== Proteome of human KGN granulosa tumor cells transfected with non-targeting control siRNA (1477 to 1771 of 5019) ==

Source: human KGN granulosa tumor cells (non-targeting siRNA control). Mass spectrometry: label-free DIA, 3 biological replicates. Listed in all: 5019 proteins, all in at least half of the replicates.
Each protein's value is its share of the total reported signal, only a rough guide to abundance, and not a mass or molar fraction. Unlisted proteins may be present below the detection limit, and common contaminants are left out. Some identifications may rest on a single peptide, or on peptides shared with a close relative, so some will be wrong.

- PITRM1 — 76 ppm
- HNRNPH2 — 76 ppm
- SUN2 — 76 ppm
- NCKAP1 — 76 ppm
- EIF2A — 76 ppm
- STIM1 — 76 ppm
- DNAJC13 — 75 ppm
- RPA3 — 75 ppm
- LRP1 — 75 ppm
- TUBG1 — 75 ppm
- NDUFB9 — 75 ppm
- CAT — 74 ppm
- ALDH1L2 — 74 ppm
- TIAL1 — 74 ppm
- TAPBP — 74 ppm
- PPM1B — 74 ppm
- IARS2 — 74 ppm
- SSRP1 — 74 ppm
- DDRGK1 — 74 ppm
- SAR1B — 74 ppm
- SLC7A5 — 74 ppm
- FAM162A — 74 ppm
- CBR3 — 74 ppm
- CIAPIN1 — 74 ppm
- EPS15 — 74 ppm
- APOE — 74 ppm
- GJA1 — 74 ppm
- SUN1 — 73 ppm
- CLIP1 — 73 ppm
- DENR — 73 ppm
- ALG1 — 73 ppm
- HMGCL — 73 ppm
- PEF1 — 73 ppm
- MMUT — 73 ppm
- NOMO1 — 73 ppm
- ERO1A — 73 ppm
- FAH — 73 ppm
- SLC16A1 — 73 ppm
- ACO1 — 73 ppm
- CD9 — 72 ppm
- DIABLO — 72 ppm
- SYNPO — 72 ppm
- GRPEL1 — 72 ppm
- IGF2BP3 — 72 ppm
- BAG6 — 72 ppm
- ANTXR2 — 72 ppm
- TBL2 — 72 ppm
- NRM — 72 ppm
- DNAJC8 — 71 ppm
- GAA — 71 ppm
- NRAS — 71 ppm
- GMPPB — 71 ppm
- PPIAL4A — 71 ppm
- RBBP4 — 71 ppm
- TIMM13 — 71 ppm
- STXBP3 — 71 ppm
- PPME1 — 71 ppm
- PCNP — 71 ppm
- MAGOH — 71 ppm
- PAXX — 71 ppm
- MICAL2 — 71 ppm
- SMAP — 71 ppm
- SNRPE — 71 ppm
- PALMD — 71 ppm
- AGA — 71 ppm
- EIF4G2 — 71 ppm
- TRPV2 — 70 ppm
- UFC1 — 70 ppm
- CTNNBL1 — 70 ppm
- NUCB2 — 70 ppm, detected in 2 of 3
- OSTF1 — 70 ppm
- ABCF1 — 70 ppm
- AP1M1 — 70 ppm
- TBL1XR1 — 70 ppm
- LNPK — 70 ppm
- AAMDC — 70 ppm
- ACAD9 — 70 ppm
- PLXNB2 — 70 ppm
- SLC25A13 — 70 ppm
- NDUFAB1 — 69 ppm
- GNAI3 — 69 ppm
- GMPR2 — 69 ppm
- GNPDA1 — 69 ppm
- SRSF10 — 69 ppm
- RBM8A — 69 ppm
- MME — 69 ppm
- CAV2 — 69 ppm
- LBR — 69 ppm
- AP3S1 — 69 ppm
- MMAB — 69 ppm
- DNPEP — 69 ppm
- NIPSNAP2 — 68 ppm
- RHOB — 68 ppm
- PPP1CC — 68 ppm
- CBX5 — 68 ppm
- FHL1 — 68 ppm
- KIF3A — 68 ppm
- SNRPC — 68 ppm
- CUL4B — 68 ppm
- S100A4 — 68 ppm
- SLC16A3 — 68 ppm
- UNC45A — 68 ppm
- URM1 — 68 ppm
- IFIT2 — 68 ppm
- XPOT — 68 ppm
- CARM1 — 68 ppm
- SGCD — 67 ppm
- RPL22L1 — 67 ppm
- RCN2 — 67 ppm
- FLYWCH2 — 67 ppm
- EBNA1BP2 — 67 ppm
- TJP1 — 67 ppm
- FAF2 — 67 ppm
- PRPF40A — 67 ppm
- SOAT1 — 67 ppm
- ABCE1 — 67 ppm
- TMEM205 — 67 ppm
- NDUFB11 — 67 ppm
- LSM4 — 67 ppm
- NOP56 — 67 ppm
- PSME3 — 67 ppm
- EIF2B1 — 67 ppm
- RANBP3 — 66 ppm
- NUDT2 — 66 ppm
- UBE2L6 — 66 ppm
- ABCF2 — 66 ppm
- UFL1 — 66 ppm
- RRAGC — 66 ppm
- DNPH1 — 66 ppm
- WAPL — 66 ppm
- COPS5 — 66 ppm
- ITGA1 — 66 ppm
- TGFB1I1 — 66 ppm
- COMMD3 — 66 ppm
- TSG101 — 65 ppm
- MRC2 — 65 ppm
- ETHE1 — 65 ppm
- RSL1D1 — 65 ppm
- GLG1 — 65 ppm
- PARP4 — 65 ppm
- DCTN3 — 65 ppm
- ENOPH1 — 65 ppm
- GNA13 — 65 ppm
- GNG10 — 65 ppm
- ARPC1A — 65 ppm
- HSBP1 — 65 ppm
- CYBRD1 — 65 ppm
- SEC63 — 65 ppm
- EIF4A3 — 65 ppm
- PIR — 65 ppm
- CLINT1 — 65 ppm
- CDK5RAP3 — 64 ppm
- TAP2 — 64 ppm
- COPS2 — 64 ppm
- HACD3 — 64 ppm
- NT5DC3 — 64 ppm
- COPS6 — 64 ppm
- SPR — 64 ppm
- ATP5PF — 64 ppm
- SCRIB — 64 ppm
- SPPL2A — 64 ppm
- PRPF8 — 64 ppm
- PPM1G — 64 ppm
- PBXIP1 — 64 ppm
- MRPL19 — 64 ppm
- PFDN5 — 64 ppm
- LSM12 — 64 ppm
- RHOT2 — 63 ppm
- GNAQ — 63 ppm
- HMOX2 — 63 ppm
- ANXA11 — 63 ppm
- CYB5R1 — 63 ppm
- EPHA2 — 63 ppm
- LIN7C — 63 ppm
- PHF5A — 63 ppm
- SELENOF — 63 ppm
- COX20 — 63 ppm
- CBX1 — 63 ppm
- CARD19 — 63 ppm
- AP3D1 — 63 ppm
- CAVIN2 — 63 ppm
- SUPT16H — 63 ppm
- BAG3 — 63 ppm
- SF3B6 — 62 ppm
- MTA2 — 62 ppm
- NDUFA2 — 62 ppm
- SF3B5 — 62 ppm
- TPR — 62 ppm
- SPART — 62 ppm
- NPC1 — 62 ppm
- CTPS1 — 62 ppm
- DDX42 — 62 ppm
- SORBS3 — 62 ppm
- SDF4 — 62 ppm
- SPTLC1 — 62 ppm
- UQCR10 — 62 ppm
- PDLIM3 — 62 ppm
- NQO1 — 61 ppm
- RAB2B — 61 ppm
- GFUS — 61 ppm
- AFG3L2 — 61 ppm
- RAB8B — 61 ppm
- MGARP — 61 ppm
- BIN1 — 61 ppm
- TFRC — 61 ppm
- SNRPA — 61 ppm
- MYO6 — 61 ppm
- SRSF9 — 61 ppm
- ADPRS — 61 ppm
- OSBPL8 — 61 ppm
- FKBP7 — 61 ppm
- ACOX1 — 61 ppm
- SYNPO2 — 61 ppm
- ZRANB2 — 61 ppm
- COPS7A — 60 ppm
- UBE2Z — 60 ppm
- MBOAT7 — 60 ppm
- ARL1 — 60 ppm
- PGM2 — 60 ppm
- BRIX1 — 60 ppm
- NDUFA9 — 60 ppm
- L3HYPDH — 60 ppm
- LSM7 — 60 ppm
- GIPC1 — 60 ppm
- SNRPGP15 — 60 ppm
- PUF60 — 60 ppm
- CKB — 60 ppm
- CHMP4A — 60 ppm
- PDCD10 — 60 ppm
- IDH2 — 60 ppm
- CSPG4 — 60 ppm
- RPA2 — 60 ppm
- UBR4 — 59 ppm
- RO60 — 59 ppm
- CAD — 59 ppm
- NDUFS5 — 59 ppm
- TPD52L1 — 59 ppm
- SYNJ2BP — 59 ppm
- KCTD12 — 59 ppm
- FKBP8 — 59 ppm
- TM9SF2 — 59 ppm
- HCFC1 — 59 ppm
- ARSA — 59 ppm
- NEK9 — 59 ppm
- NDUFS4 — 59 ppm
- METAP1 — 59 ppm
- PXN — 59 ppm
- GPS1 — 59 ppm
- SAE1 — 59 ppm
- GTF2I — 59 ppm
- EIF4EBP1 — 59 ppm
- PPP2CB — 58 ppm
- ACTL6A — 58 ppm
- SAFB — 58 ppm
- NAE1 — 58 ppm
- PLSCR4 — 58 ppm
- MTX1 — 58 ppm
- NDRG1 — 58 ppm
- C11orf68 — 58 ppm
- ARFIP1 — 58 ppm
- CHORDC1 — 58 ppm
- FBN1 — 58 ppm
- PREP — 58 ppm
- SRP54 — 58 ppm
- KYAT3 — 58 ppm
- UBA7 — 58 ppm
- SF3A3 — 58 ppm
- ADSL — 58 ppm
- NHSL3 — 57 ppm
- SF1 — 57 ppm
- ALAD — 57 ppm
- HMGN4 — 57 ppm
- VKORC1 — 57 ppm
- DHRS7 — 57 ppm
- TRIM22 — 57 ppm
- BRK1 — 57 ppm
- CRKL — 57 ppm
- SERPINE2 — 57 ppm
- KDSR — 57 ppm
- POFUT1 — 57 ppm
- HSPA13 — 57 ppm
- PTRHD1 — 57 ppm
- VPS25 — 57 ppm
- UBA3 — 57 ppm
- PSPC1 — 57 ppm
- HK2 — 57 ppm
- EIF2B5 — 56 ppm
- TXLNA — 56 ppm
- GGH — 56 ppm
- OCIAD1 — 56 ppm
- ZMPSTE24 — 56 ppm
- ALDH6A1 — 56 ppm
- PLAA — 56 ppm
- ETF1 — 56 ppm
- MICALL1 — 56 ppm